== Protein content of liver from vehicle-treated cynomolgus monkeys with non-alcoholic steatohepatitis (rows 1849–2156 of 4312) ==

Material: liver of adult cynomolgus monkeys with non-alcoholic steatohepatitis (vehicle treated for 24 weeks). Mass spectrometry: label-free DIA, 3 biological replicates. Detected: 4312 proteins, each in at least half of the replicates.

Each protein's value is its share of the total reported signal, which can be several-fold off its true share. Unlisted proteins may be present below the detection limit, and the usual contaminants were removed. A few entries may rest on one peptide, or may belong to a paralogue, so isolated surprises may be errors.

1849. OSTF1 – Uncharacterized protein [A0A2K5VI41] | 29 ppm
1850. EGM_04200 – NIF3-like protein 1 [G7PL60] | 29 ppm
1851. ASPH – TPR_REGION domain-containing protein [A0A2K5UVU0] | 29 ppm
1852. PARVA – Uncharacterized protein [A0A2K5TN80] | 29 ppm
1853. A0A2K5WZ67 – glycogenin glucosyltransferase | 29 ppm
1854. EGM_07744 – E3 ubiquitin/ISG15 ligase TRIM25 [A0A2K5WDN3] | 29 ppm
1855. AGPAT2 – 1-acyl-sn-glycerol-3-phosphate acyltransferase [A0A2K5WF11] | 29 ppm, found in 2 of 3
1856. LMNB2 – Uncharacterized protein [A0A2K5VL33] | 29 ppm
1857. EMD – LEM domain-containing protein [A0A2K5VT13] | 29 ppm
1858. MANF – Mesencephalic astrocyte derived neurotrophic factor [A0A2K5VLV4] | 29 ppm
1859. A0A2K5TZ25 – Amine oxidase | 29 ppm
1860. SCFD1 – Uncharacterized protein [A0A2K5X101] | 29 ppm
1861. IFI30 – Uncharacterized protein [A0A2K5WH71] | 29 ppm
1862. EGM_00476 – Trafficking protein particle complex subunit [A0A2K5WEM8] | 29 ppm
1863. SRP9 – Signal recognition particle 9 kDa protein [Q4R6I6] | 28 ppm
1864. PSMC3 – AAA domain-containing protein [A0A2K5WD35] | 28 ppm
1865. ITPA – Inosine triphosphate pyrophosphatase [A0A2K5X2C2] | 28 ppm
1866. A0A2K5WM29 – E3 UFM1-protein ligase 1 | 28 ppm
1867. COPS4 – COP9 signalosome complex subunit 4 [Q4R5E6] | 28 ppm
1868. HNRNPR – Uncharacterized protein [A0A2K5WY29] | 28 ppm
1869. BZW1 – W2 domain-containing protein [A0A2K5UI69] | 28 ppm
1870. CD47 – Ig-like domain-containing protein [A0A2K5X4H8] | 28 ppm
1871. SEC63 – J domain-containing protein [A0A2K5X5P0] | 28 ppm
1872. EGM_03475 – small monomeric GTPase [G7PHZ9] | 28 ppm
1873. PHKB – Phosphorylase b kinase regulatory subunit [A0A2K5VGD8] | 28 ppm
1874. SRPRA – SRP54 domain-containing protein [A0A2K5V3D6] | 28 ppm
1875. EGM_01112 – Protein S100 [A0A2K5UXU0] | 28 ppm
1876. DMD – Uncharacterized protein [A0A2K5VTD2] | 28 ppm
1877. MGMT – Uncharacterized protein [G7PEI1] | 28 ppm
1878. EGM_05702 – 1-aminocyclopropane-1-carboxylate synthase-like protein 1 [A0A2K5WBN0] | 28 ppm
1879. ATRN – Uncharacterized protein [A0A2K5U1W6] | 28 ppm
1880. GNA13 – Uncharacterized protein [A0A2K5TVH0] | 28 ppm
1881. EGM_10990 – Eukaryotic translation initiation factor 2A [A0A2K5WRN9] | 28 ppm
1882. G7PMD1 – NADH dehydrogenase [ubiquinone] 1 beta subcomplex subunit 3 | 28 ppm
1883. EGM_11937 – Spliceosome-associated protein 130 [G7Q1L4] | 28 ppm
1884. COQ8A – ABC1 domain-containing protein [A0A2K5VRC6] | 28 ppm
1885. BCL2L2-PABPN1 – RRM domain-containing protein [A0A2K5V0R2] | 28 ppm
1886. A0A2K5TTH8 – Tight junction protein 2 | 28 ppm
1887. I7GIK0 – Macaca fascicularis brain cDNA clone: QflA-20501, similar to human pentatricopeptide repeat domain 2 (PTCD2), mRNA, RefSeq: NM_024754.2 | 28 ppm
1888. A0A2K5VBI1 – PCI domain-containing protein | 28 ppm
1889. BUB3 – Macaca fascicularis brain cDNA clone: QtrA-16702, similar to human BUB3 budding uninhibited by benzimidazoles 3 homolog(yeast) (BUB3), mRNA, RefSeq: NM_004725.1 [I7GES7] | 28 ppm
1890. A0A2K5U931 – Ig-like domain-containing protein | 28 ppm
1891. HTRA2 – PDZ domain-containing protein [A0A2K5V9C7] | 28 ppm
1892. ATP6V0D1 – V-type proton ATPase subunit [A0A2K5X949] | 28 ppm
1893. Q2PG59 – Transgelin | 28 ppm
1894. SH3BGRL3 – Glutaredoxin domain-containing protein [A0A2K5UTN5] | 27 ppm
1895. PLD3 – 5'-3' exonuclease PLD3 [Q4R583] | 27 ppm
1896. A0A2K5VE74 – Matrin-type domain-containing protein | 27 ppm
1897. EGM_18235 – Ectonucleoside triphosphate diphosphohydrolase 1 [A0A2K5WKL8] | 27 ppm
1898. EGM_21057 – NADP-retinol dehydrogenase [G8F2I0] | 27 ppm
1899. EGM_12559 – Drebrin-like protein [G7P2A4] | 27 ppm
1900. EGM_06624 – Rab-GAP TBC domain-containing protein [G7PRE7] | 27 ppm
1901. ADHFE1 – Fe-ADH domain-containing protein [A0A2K5ULA3] | 27 ppm
1902. CALU – Calumenin [A0A2K5V7J6] | 27 ppm
1903. UBE2G2 – UBIQUITIN_CONJUGAT_2 domain-containing protein [A0A2K5X0P9] | 27 ppm
1904. EGM_20783 – Pyridoxal-dependent decarboxylase domain-containing protein 1 [G8F580] | 27 ppm
1905. A0A2K5UEW6 – Ig-like domain-containing protein | 27 ppm
1906. LGALS3BP – SRCR domain-containing protein [A0A2K5UU17] | 27 ppm
1907. UQCC2 – Uncharacterized protein [A0A2K5X5H2] | 27 ppm
1908. I7GH36 – Paraoxonase | 27 ppm
1909. URAD – OHCU_decarbox domain-containing protein [A0A2K5VFM4] | 27 ppm
1910. EGM_20523 – NADH-ubiquinone oxidoreductase subunit B14.5a [A0A2K5X150] | 27 ppm
1911. SPG7 – AAA domain-containing protein [A0A2K5U7I5] | 27 ppm
1912. PTCD3 – Uncharacterized protein [A0A2K5TNJ9] | 27 ppm
1913. CAD – Uncharacterized protein [A0A2K5TQU2] | 27 ppm
1914. CDV3 – CDV3 homolog [A0A2K5VEN5] | 27 ppm
1915. A0A2K5UC16 – NAC-A/B domain-containing protein | 27 ppm
1916. GLB1 – Beta-galactosidase [Q60HF6] | 27 ppm
1917. EGM_07785 – Vacuole membrane protein 1 [G7PUH5] | 27 ppm
1918. A0A2K5VD45 – Alpha-mannosidase | 27 ppm
1919. EGM_15177 – AP-3 complex subunit beta [G7P7T4] | 27 ppm
1920. EGM_18549 – Cytochrome c heme lyase [G7Q275] | 27 ppm
1921. Q2PFL3 – Macaca fascicularis brain cDNA clone: QflA-22847, similar to human apolipoprotein L, 2 (APOL2), transcript variant alpha, mRNA, RefSeq: NM_030882.2 | 27 ppm
1922. PSMD10 – 26S proteasome non-ATPase regulatory subunit 10 [Q25QR1] | 27 ppm
1923. EGM_04970 – All-trans-retinol 13,14-reductase [G7PML8] | 27 ppm
1924. ETFRF1 – Uncharacterized protein [A0A2K5X1B3] | 27 ppm
1925. A0A2K5TSX6 – Density-regulated protein | 27 ppm
1926. PDXK – Phos_pyr_kin domain-containing protein [A0A2K5W0T2] | 26 ppm
1927. GAS2 – Uncharacterized protein [A0A2K5X2Z9] | 26 ppm
1928. CUL3 – CULLIN_2 domain-containing protein [A0A2K5W2Z2] | 26 ppm
1929. EGM_08623 – Putative cysteinyl-tRNA synthetase, mitochondrial [G7PVQ9] | 26 ppm
1930. A0A2K5V134 – PCI domain-containing protein | 26 ppm
1931. G7P5W3 – ABC transporter domain-containing protein | 26 ppm
1932. THEM6 – Uncharacterized protein [A0A2K5U5E7] | 26 ppm, found in 2 of 3
1933. ACIN1 – SAP domain-containing protein [A0A2K5VMW5] | 26 ppm
1934. RNPS1 – RNA-binding protein with serine-rich domain 1 [Q4R5N1] | 26 ppm
1935. EGM_20241 – MACPF domain-containing protein [G8F446] | 26 ppm
1936. SLC25A42 – Uncharacterized protein [A0A2K5X4H9] | 26 ppm
1937. HAL – Histidine ammonia-lyase [A0A2K5TSK1] | 26 ppm
1938. EGM_20930 – Proteasome subunit beta [G8F5I4] | 26 ppm
1939. CNP – 2',3'-cyclic-nucleotide 3'-phosphodiesterase [A0A2K5X8L4] | 26 ppm
1940. AHNAK – PDZ domain-containing protein [A0A2K5WI71] | 26 ppm
1941. A0A2K5WDB1 – PABS domain-containing protein | 26 ppm
1942. EGM_11939 – L-fucose kinase [G7Q1L6] | 26 ppm
1943. CSK – Tyrosine-protein kinase [G7P945] | 26 ppm
1944. DHRS11 – Uncharacterized protein [A0A2K5TMP0] | 26 ppm
1945. MET – Uncharacterized protein [A0A2K5UM05] | 26 ppm, found in 2 of 3
1946. FMNL2 – Uncharacterized protein [A0A2K5U8V5] | 26 ppm
1947. ITGB5 – Integrin beta [A0A2K5UEB4] | 26 ppm
1948. ARL1 – Uncharacterized protein [A0A2K5VA62] | 26 ppm
1949. EGM_11687 – RUS family member 1 [G7Q109] | 26 ppm
1950. ADAM10 – Uncharacterized protein [A0A2K5WCL9] | 26 ppm
1951. EGM_10509 – tRNA-nucleotidyltransferase 1, mitochondrial [A0A2K5VRQ5] | 26 ppm
1952. ERBB2 – Receptor protein-tyrosine kinase [A0A2K5WUE3] | 26 ppm
1953. A0A2K5WTX5 – 60S ribosome subunit biogenesis protein NIP7 homolog | 26 ppm, found in 2 of 3
1954. MAPK1 – Mitogen-activated protein kinase [A0A2K5TXF6] | 26 ppm
1955. ACOT4 – Uncharacterized protein [A0A2K5VEV4] | 26 ppm
1956. NUDC – Nuclear migration protein nudC [A0A2K5V9B9] | 26 ppm
1957. EGM_05834 – Coatomer subunit beta [G7PQN7] | 26 ppm
1958. EGM_07356 – Transmembrane protein 256 [G7PTH0] | 26 ppm
1959. HYI – Putative hydroxypyruvate isomerase [A0A2K5VFE9] | 26 ppm
1960. EGM_06960 – PNP_UDP_1 domain-containing protein [G7PS87] | 26 ppm
1961. MGLL – Hydrolase_4 domain-containing protein [A0A2K5V675] | 26 ppm
1962. DNAJA1 – DnaJ homolog subfamily A member 1 [A0A2K5UZS5] | 26 ppm
1963. TRAM1 – Translocating chain-associated membrane protein [A0A2K5U0Z4] | 26 ppm
1964. SF3B2 – SAP domain-containing protein [G7PPF6] | 26 ppm
1965. SPON1 – Uncharacterized protein [G7PQN9] | 26 ppm
1966. EGM_10408 – Importin subunit alpha [G7NXS0] | 26 ppm
1967. MRPS34 – Uncharacterized protein [A0A2K5WRW4] | 25 ppm
1968. EGM_13101 – Mitochondrial potassium channel ATP-binding subunit [A0A2K5TL06] | 25 ppm
1969. A0A2K5UHK1 – Peptidyl-prolyl cis-trans isomerase | 25 ppm
1970. FBXO7 – F-box domain-containing protein [A0A2K5W4T4] | 25 ppm
1971. DNAJA3 – Uncharacterized protein [A0A2K5W110] | 25 ppm
1972. CD44 – Link domain-containing protein [A0A2K5VIV5] | 25 ppm
1973. ADAR – Uncharacterized protein [A0A2K5W913] | 25 ppm
1974. SURF1 – SURF1-like protein [A0A2K5V214] | 25 ppm
1975. UBE2M – UBIQUITIN_CONJUGAT_2 domain-containing protein [A0A2K5VQS3] | 25 ppm
1976. TOMM40 – Uncharacterized protein [A0A2K5TZM0] | 25 ppm
1977. I7GK41 – Macaca fascicularis brain cDNA clone: QorA-12261, similar to human tropomyosin 1 (alpha) (TPM1), mRNA, RefSeq: NM_000366.4 | 25 ppm
1978. A0A2K5UJH9 – Ig-like domain-containing protein | 25 ppm
1979. IBA57 – Iron-sulfur cluster assembly factor IBA57 [A0A2K5TZT7] | 25 ppm
1980. C2orf76 – Uncharacterized protein [A0A2K5TY70] | 25 ppm
1981. ROCK2 – Rho-associated protein kinase [A0A2K5VGH6] | 25 ppm
1982. CREG1 – Uncharacterized protein [A0A2K5VT40] | 25 ppm
1983. EGM_16277 – Aminopeptidase [G7P9F5] | 25 ppm
1984. ND1 – NADH-ubiquinone oxidoreductase chain 1 [A0A0D3QMP0] | 25 ppm
1985. A0A2K5UE15 – Ig-like domain-containing protein | 25 ppm
1986. CYB5R1 – NADH-cytochrome b5 reductase [A0A2K5UAI4] | 25 ppm
1987. EGM_11432 – Heme oxygenase [G7Q0E3] | 25 ppm
1988. COX16 – Uncharacterized protein [A0A2K5VA77] | 25 ppm
1989. FLII – Uncharacterized protein [A0A2K5VCT0] | 25 ppm
1990. RNPEP – Leuk-A4-hydro_C domain-containing protein [A0A2K5TWX6] | 25 ppm
1991. LYRM4 – Uncharacterized protein [A0A2K5TXT0] | 25 ppm
1992. A0A2K5X0C4 – WD_REPEATS_REGION domain-containing protein | 25 ppm
1993. DNAJC11 – J domain-containing protein [A0A2K5WHT5] | 25 ppm
1994. EGM_16954 – WHEP-TRS domain-containing protein [A0A2K5UVA5] | 25 ppm
1995. ALYREF – RRM domain-containing protein [A0A2K5U747] | 25 ppm
1996. ACP6 – Uncharacterized protein [A0A2K5WSU7] | 25 ppm
1997. EGM_18018 – Annexin [A0A2K5VTK4] | 25 ppm
1998. SRP14 – Signal recognition particle 14 kDa protein [Q4R5C7] | 25 ppm
1999. FUBP1 – Uncharacterized protein [A0A2K5V069] | 25 ppm
2000. DCTN4 – Uncharacterized protein [A0A2K5W558] | 25 ppm
2001. EGM_19459 – Dimethylaniline monooxygenase [A0A023JCM0] | 25 ppm
2002. OAS2 – Uncharacterized protein [A0A2K5UA31] | 25 ppm
2003. A0A2K5W9J2 – Ig-like domain-containing protein | 25 ppm
2004. PUF60 – Uncharacterized protein [A0A2K5VFX0] | 25 ppm
2005. EGM_06672 – NADH dehydrogenase [ubiquinone] 1 alpha subcomplex subunit 8 [G7PRI6] | 25 ppm
2006. PPP3CA – Serine/threonine-protein phosphatase [A0A2K5WC95] | 25 ppm
2007. P2RX4 – P2X purinoceptor [A0A2K5WUE4] | 25 ppm
2008. CENPV – GFA domain-containing protein [A0A2K5X763] | 25 ppm
2009. EFHD2 – Uncharacterized protein [A0A2K5VQJ9] | 24 ppm
2010. EGM_05994 – Ragulator complex protein LAMTOR1 [A0A2K5TJG8] | 24 ppm
2011. ALDH18A1 – Delta-1-pyrroline-5-carboxylate synthase [A0A2K5U7Q0] | 24 ppm
2012. BOK – Uncharacterized protein [A0A2K5X835] | 24 ppm
2013. SLC22A7 – MFS domain-containing protein [A0A2K5TPI9] | 24 ppm
2014. EGM_01267 – Peroxisomal biogenesis factor 19 [A0A2K5VWH5] | 24 ppm
2015. GAR1 – H/ACA ribonucleoprotein complex subunit [A0A2K5UJ98] | 24 ppm
2016. PARP1 – Poly [ADP-ribose] polymerase [G7NTV2] | 24 ppm
2017. HUWE1 – Uncharacterized protein [A0A2K5TLH8] | 24 ppm
2018. GNAS – Uncharacterized protein [A0A2K5VH69] | 24 ppm
2019. GDI1 – Rab GDP dissociation inhibitor alpha [Q8HXX7] | 24 ppm
2020. EGM_07090 – Annexin [A0A2K5W030] | 24 ppm
2021. PPIH – Peptidyl-prolyl cis-trans isomerase [A0A2K5WFR7] | 24 ppm
2022. A0A2K5UK15 – Serum amyloid A protein | 24 ppm
2023. KRAS – Uncharacterized protein [A0A2K5WC07] | 24 ppm
2024. BTD – CN hydrolase domain-containing protein [A0A2K5UBN7] | 24 ppm
2025. A0A2K5UMG1 – Uncharacterized protein | 24 ppm
2026. A0A2K5UPY0 – Casein kinase II subunit beta | 24 ppm
2027. G8F3L9 – Aminomethyltransferase | 24 ppm
2028. EMILIN1 – Uncharacterized protein [A0A2K5UM58] | 24 ppm
2029. ITSN1 – Uncharacterized protein [A0A2K5VK56] | 24 ppm
2030. EGM_06769 – Protein NipSnap-like protein 3B [G7PRS0] | 24 ppm
2031. NUDT16L1 – Uncharacterized protein [A0A2K5WJR3] | 24 ppm, found in 2 of 3
2032. STARD5 – START domain-containing protein [A0A2K5UV30] | 24 ppm
2033. A0A2K5TPT8 – CDGSH iron sulfur domain 3 | 24 ppm
2034. IDH3B – Isocitrate dehydrogenase [NAD] subunit beta, mitochondrial [Q28479] | 24 ppm
2035. ABCF1 – Uncharacterized protein [A0A2K5U733] | 24 ppm
2036. EGM_18273 – PHB domain-containing protein [G7PDQ8] | 24 ppm
2037. EGM_03732 – acetyl-CoA carboxylase [G7PI62] | 24 ppm
2038. EGM_02844 – SCO2 protein [G7PG72] | 24 ppm
2039. PNPT1 – S1 motif domain-containing protein [A0A2K5TWJ0] | 24 ppm
2040. GSPT1 – Tr-type G domain-containing protein [A0A2K5WIW9] | 24 ppm
2041. EGM_04602 – Vitellogenin domain-containing protein [G7PLQ1] | 24 ppm
2042. EGM_01088 – S_100 domain-containing protein [A0A2K5VQE4] | 24 ppm
2043. PDLIM1 – Uncharacterized protein [A0A2K5UPI7] | 24 ppm
2044. HS1BP3 – PX domain-containing protein [A0A2K5UCG7] | 24 ppm
2045. TAPT1 – Uncharacterized protein [A0A2K5U6Y6] | 24 ppm
2046. C1QB – C1q domain-containing protein [A0A2K5WNK0] | 24 ppm
2047. ACAD8 – Uncharacterized protein [A0A2K5WP11] | 24 ppm
2048. GSTT2 – Glutathione S-transferase T2 [A0A023JCN4] | 24 ppm
2049. A0A2K5VIT8 – Fibrillarin | 24 ppm
2050. SSRP1 – FACT complex subunit SSRP1 [G7PQ43] | 24 ppm
2051. Q4R4T1 – Brain cDNA, clone: QccE-21613, similar to human seryl-tRNA synthetase 2 (SARS2) | 24 ppm
2052. PYROXD2 – Amino_oxidase domain-containing protein [A0A2K5TJ69] | 24 ppm
2053. TBL2 – WD_REPEATS_REGION domain-containing protein [G7P177] | 24 ppm
2054. GSDMD – Uncharacterized protein [A0A2K5TZY4] | 23 ppm
2055. EIF3K – PCI domain-containing protein [A0A2K5X203] | 23 ppm
2056. VPS36 – GLUE N-terminal domain-containing protein [A0A2K5VZ38] | 23 ppm
2057. APOL6 – Uncharacterized protein [G7PFB0] | 23 ppm
2058. LYPLAL1 – Abhydrolase_2 domain-containing protein [A0A2K5W7H8] | 23 ppm
2059. GFM1 – Elongation factor G, mitochondrial [A0A2K5VAV8] | 23 ppm
2060. SF3A2 – Matrin-type domain-containing protein [A0A2K5U0V7] | 23 ppm
2061. EGM_11774 – Ubiquinone biosynthesis protein COQ9, mitochondrial [G7Q180] | 23 ppm
2062. COPE – Coatomer subunit epsilon [A0A2K5WQ35] | 23 ppm
2063. SUCLA2 – Succinate--CoA ligase [A0A2K5VG38] | 23 ppm
2064. A0A2K5X630 – thioredoxin-disulfide reductase (NADPH) | 23 ppm
2065. TANGO2 – Uncharacterized protein [A0A2K5WDR1] | 23 ppm
2066. UBA6 – UBA_e1_C domain-containing protein [A0A2K5U757] | 23 ppm
2067. Mafa-DRB5 – MHC class II protein [A0A3S4CWT0] | 23 ppm
2068. I7GAW8 – Macaca fascicularis brain cDNA clone: QtrA-16272, similar to human centrin, EF-hand protein, 2 (CETN2), mRNA, RefSeq: NM_004344.1 | 23 ppm
2069. EGM_10094 – Myeloid associated differentiation marker [A0A2K5UNG8] | 23 ppm
2070. DCPS – Uncharacterized protein [A0A2K5UHD1] | 23 ppm
2071. UCHL3 – Ubiquitin carboxyl-terminal hydrolase [A0A2K5U0L9] | 23 ppm
2072. I7GK40 – protein-tyrosine-phosphatase | 23 ppm
2073. AP1S1 – AP complex subunit sigma [A0A2K5UQD2] | 23 ppm
2074. I7GK86 – Macaca fascicularis brain cDNA clone: QorA-13971, similar to human eukaryotic translation elongation factor 1 alpha 1(EEF1A1), mRNA, RefSeq: NM_001402.4 | 23 ppm
2075. HACD2 – Very-long-chain (3R)-3-hydroxyacyl-CoA dehydratase [A0A2K5TKI8] | 23 ppm
2076. I7GAX3 – Macaca fascicularis brain cDNA clone: QtrA-16617, similar to human cytoskeleton associated protein 1 (CKAP1), mRNA, RefSeq: NM_001281.1 | 23 ppm
2077. SNX4 – PX domain-containing protein [A0A2K5U538] | 23 ppm
2078. EGM_11923 – Tyrosine aminotransferase [G7Q1K1] | 23 ppm
2079. EGM_06016 – WD_REPEATS_REGION domain-containing protein [A0A2K5V5C2] | 23 ppm
2080. EGM_10808 – J domain-containing protein [G7NYM2] | 23 ppm
2081. ADRM1 – RPN13_C domain-containing protein [A0A2K5VYA3] | 23 ppm
2082. EGM_18923 – Polysacc_synt_4 domain-containing protein [G7Q330] | 23 ppm
2083. GARS – Glycyl-tRNA synthetase 1 [A0A2K5WPU7] | 23 ppm
2084. AHCYL1 – AdoHcyase_NAD domain-containing protein [A0A2K5VMN0] | 23 ppm
2085. PHYHD1 – Uncharacterized protein [A0A2K5VTE0] | 23 ppm
2086. SEC16B – Protein transport protein sec16 [A0A2K5TJL5] | 23 ppm
2087. FAM120A – Uncharacterized protein [A0A2K5VDT5] | 23 ppm
2088. A0A2K5U9T1 – SET domain-containing protein | 23 ppm
2089. COLGALT1 – Uncharacterized protein [A0A2K5TMI5] | 23 ppm
2090. DIAPH1 – Uncharacterized protein [A0A2K5W1B3] | 23 ppm
2091. TNS1 – Uncharacterized protein [A0A2K5TQ30] | 23 ppm
2092. CD163 – Uncharacterized protein [A0A2K5URV8] | 23 ppm
2093. EGM_01572 – TROVE domain-containing protein [G7NXD9] | 22 ppm
2094. OSBPL1A – Oxysterol-binding protein [A0A2K5WB04] | 22 ppm
2095. FMO1 – Dimethylaniline monooxygenase [A0A023JCL8] | 22 ppm
2096. LGALS4 – Galectin [A0A2K5X7L3] | 22 ppm
2097. SLC46A1 – MFS domain-containing protein [A0A2K5X4B4] | 22 ppm
2098. HNRNPDL – Uncharacterized protein [I7GHC9] | 22 ppm
2099. SRP68 – Signal recognition particle subunit SRP68 [A0A2K5W3J6] | 22 ppm
2100. EGM_02359 – Protein transport protein SEC23 [Q9BE95] | 22 ppm
2101. DNAJC19 – J domain-containing protein [A0A2K5TNF4] | 22 ppm
2102. EGM_11548 – NADP-regulated thyroid-hormone-binding protein [G7Q0P0] | 22 ppm
2103. EGM_14197 – Acyl-coenzyme A oxidase [G7P569] | 22 ppm
2104. A0A2K5W1G3 – RRM domain-containing protein | 22 ppm
2105. STIM1 – SAM domain-containing protein [A0A2K5X2B5] | 22 ppm
2106. A0A2K5UCU8 – Dynamin-1-like protein | 22 ppm
2107. CYB5B – Cytochrome b5 heme-binding domain-containing protein [A0A2K5WGA0] | 22 ppm
2108. ART4 – NAD(P)(+)--arginine ADP-ribosyltransferase [A0A2K5VQZ3] | 22 ppm
2109. HNRNPF – Heterogeneous nuclear ribonucleoprotein F [Q60HC3] | 22 ppm
2110. GNS – Sulfatase domain-containing protein [A0A2K5TKR1] | 22 ppm
2111. A0A2K5VNJ1 – Farnesyl pyrophosphate synthase | 22 ppm
2112. EGM_00536 – Arf-GAP domain-containing protein [A0A2K5VK33] | 22 ppm
2113. EGM_09976 – Aldehyde dehydrogenase domain-containing protein [G7PY75] | 22 ppm
2114. TPP2 – Uncharacterized protein [A0A2K5VG99] | 22 ppm
2115. NCKAP1 – Uncharacterized protein [A0A2K5TXV7] | 22 ppm
2116. EGM_00303 – Cytidine deaminase [A0A2K5TSB3] | 22 ppm
2117. PPP6C – Serine/threonine-protein phosphatase [I7G633] | 22 ppm
2118. WDFY1 – WD repeat and FYVE domain-containing protein 1 [A0A2K5WRH3] | 22 ppm
2119. TFRC – Uncharacterized protein [A0A2K5X958] | 22 ppm, found in 2 of 3
2120. CIAO1 – Probable cytosolic iron-sulfur protein assembly protein CIAO1 [A0A2K5UXP0] | 22 ppm
2121. ABCB7 – Uncharacterized protein [A0A2K5WVE4] | 22 ppm
2122. PROZ – Uncharacterized protein [A0A2K5VZG8] | 22 ppm
2123. FN3K – Uncharacterized protein [A0A2K5VJ11] | 22 ppm
2124. NSF – Uncharacterized protein [A0A2K5V7I5] | 22 ppm
2125. EGM_09288 – Tartrate-resistant acid phosphatase type 5 [A0A2K5VSQ4] | 22 ppm
2126. EGM_12588 – Mitochondrial chaperone BCS1 [G7P2D1] | 22 ppm
2127. AZGP1 – Ig-like domain-containing protein [A0A2K5TU41] | 22 ppm
2128. I7GLZ2 – Macaca fascicularis brain cDNA, clone: QflA-20122 | 21 ppm
2129. SF1 – CCHC-type domain-containing protein [A0A2K5V8T9] | 21 ppm
2130. IGF2R – Fibronectin type-II domain-containing protein [A0A2K5WFP0] | 21 ppm
2131. C5 – Uncharacterized protein [A0A2K5U1T1] | 21 ppm
2132. DDAH2 – Uncharacterized protein [A0A2K5V9Q6] | 21 ppm
2133. EGM_11748 – Cleavage and polyadenylation specificity factor 25 kDa subunit [G7Q156] | 21 ppm
2134. A0A2K5U8D0 – Caspase-1 | 21 ppm
2135. EGM_00858 – TLC domain-containing protein [G7NV14] | 21 ppm
2136. A0A2K5V3J0 – Tr-type G domain-containing protein | 21 ppm
2137. EIF4G2 – Uncharacterized protein [A0A2K5TN58] | 21 ppm
2138. A0A2K5WSZ1 – Sulfotransferase | 21 ppm, found in 2 of 3
2139. LDLR – Uncharacterized protein [A0A2K5VYY9] | 21 ppm, found in 2 of 3
2140. DEK – SAP domain-containing protein [A0A2K5VEL1] | 21 ppm
2141. TMEM30A – Cell cycle control protein [A0A2K5TT02] | 21 ppm
2142. NMT1 – Glycylpeptide N-tetradecanoyltransferase [A0A2K5VEF7] | 21 ppm
2143. EGM_02106 – Nuclear-associated protein [A0A2K5X1L3] | 21 ppm
2144. MICOS13 – MICOS complex subunit MIC13 [Q2ACH7] | 21 ppm
2145. CD209 – C-type lectin domain-containing protein [A0A2K5WT84] | 21 ppm
2146. G7PBA1 – Fibrillin-1 | 21 ppm
2147. EGM_16530 – D-aminoacyl-tRNA deacylase 2 [G7PA16] | 21 ppm
2148. SRP54 – Signal recognition particle subunit SRP54 [Q4R965] | 21 ppm
2149. EGM_20179 – Multisynthase complex auxiliary component p18 [A0A2K5X9G9] | 21 ppm
2150. TMEM120A – Uncharacterized protein [A0A2K5UZ23] | 21 ppm
2151. UBE4A – U-box domain-containing protein [A0A2K5VY40] | 21 ppm
2152. CAPN5 – Calpain catalytic domain-containing protein [A0A2K5VDC5] | 21 ppm
2153. CACYBP – Calcyclin-binding protein [Q4R4P3] | 21 ppm
2154. CPD – Uncharacterized protein [A0A2K5VXK0] | 21 ppm
2155. EIF3M – Eukaryotic translation initiation factor 3 subunit M [A0A2K5TRB4] | 21 ppm
2156. GHDC – Uncharacterized protein [A0A2K5U769] | 21 ppm